Chaetomium thermophilum CTHT_0069360 Serine/threonine-protein phosphatase

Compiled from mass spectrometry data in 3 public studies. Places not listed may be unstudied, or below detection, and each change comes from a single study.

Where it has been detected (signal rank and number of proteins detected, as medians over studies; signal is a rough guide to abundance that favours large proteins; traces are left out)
  cultured cells; #500 of 5000 (1 study)
  mycelium; #440 of 3700 (1 study)

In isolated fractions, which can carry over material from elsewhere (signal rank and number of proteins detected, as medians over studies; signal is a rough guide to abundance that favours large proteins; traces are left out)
  cultured cells, high-molecular-weight SEC fractions; #570 of 3000 (1 study)